## Homo sapiens FLJ20643 (Uncharacterized protein)

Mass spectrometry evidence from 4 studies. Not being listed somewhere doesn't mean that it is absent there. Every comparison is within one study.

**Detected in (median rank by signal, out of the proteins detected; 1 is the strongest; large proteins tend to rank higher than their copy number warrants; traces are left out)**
T24 cells [#3400 of 5700 (1 study)]
T2 cells [#3100 of 4700 (1 study)]

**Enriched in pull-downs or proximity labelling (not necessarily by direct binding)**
GFP-WDR34 full-length pull-down vs GFP alone — anti-GFP pull-downs from human hTERT-RPE1 WDR34-knockout cells stably expressing GFP-tagged proteins — 2.4x (n=2)
GFP-WDR34 wild type pull-down vs GFP alone — GFP-trap pull-downs from human RPE1 WDR34-knockout cells stably expressing GFP-tagged proteins, after DSP cross-linking — 2x (n=3)
GFP-WDR34 wild type pull-down vs GFP alone — GFP-Trap pull-downs from human RPE1 WDR34 knockout cells stably expressing GFP-tagged proteins — 2.1x (n=2)